== dur-1 – Dauer Up-Regulated in Caenorhabditis elegans ==

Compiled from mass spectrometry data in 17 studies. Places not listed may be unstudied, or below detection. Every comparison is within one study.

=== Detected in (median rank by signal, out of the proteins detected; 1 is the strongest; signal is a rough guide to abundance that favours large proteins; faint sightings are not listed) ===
* dauer larva	#220 of 3100 (1 study)
* whole animal	#1200 of 4300 (3 studies, 370 to 2400)
* adult worm	#940 of 1900 (1 study)
* whole organism	#1600 of 3800 (5 studies, 340 to 2200)
* young adult	#2000 of 4900 (1 study)
* whole body	#3100 of 5100 (4 studies, 2300 to 3500)

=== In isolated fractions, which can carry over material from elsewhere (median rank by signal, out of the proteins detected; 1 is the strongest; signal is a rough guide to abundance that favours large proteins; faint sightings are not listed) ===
* whole-animal lysate, soluble fraction	#460 of 4000 (1 study)

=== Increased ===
* single whole adult Caenorhabditis elegans worms; adult day 10 vs adult day 1: 2× (n=10)
* single whole adult Caenorhabditis elegans worms; adult day 10 vs adult day 5: 2× (n=10)
* whole L1 larvae of Caenorhabditis elegans (wild type N2); UV-B (60 mJ/cm2, 6 h) vs mock treatment: 1.5× (n=5)
* insoluble protein aggregates from Caenorhabditis elegans; day 6 vs day 0, wild type: 1.7× (n=3)
* soluble fraction of lysate from non-synchronized hsp-17 deletion Caenorhabditis elegans heated at 37 °C; added Hsp17 vs no added chaperone: 1.7× (n=4)
* soluble fraction of lysate from non-synchronized hsp-17 deletion Caenorhabditis elegans heated at 37 °C; added Sip1 vs no added chaperone: 1.7× (n=4)
* whole adult C. elegans worms; day 5 vs day 1 of adulthood, wild type: 4.6× (n=4)
* whole adult C. elegans worms; day 15 vs day 1 of adulthood, wild type: 5.3× (n=4)
* whole adult C. elegans worms; daf-2(e1370) vs wild type, both at day 15 of adulthood: 4.4× (n=4)
* whole adult Caenorhabditis elegans worms fed E. coli HT115; ncl-1 RNAi vs control RNAi at adult day 6: 1.8× (n=5)
* whole adult Caenorhabditis elegans worms fed E. coli HT115; ncl-1 RNAi vs control RNAi at adult day 12: 2.2× (n=5)

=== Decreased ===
* single whole aged Caenorhabditis elegans worms; mobility class C vs mobility class A: 1.6× (n=10)
* whole daf-2(e1370) mutant Caenorhabditis elegans larvae; L3 larvae (exiting dauer) vs dauer larvae: quantified only in dauer (n=3)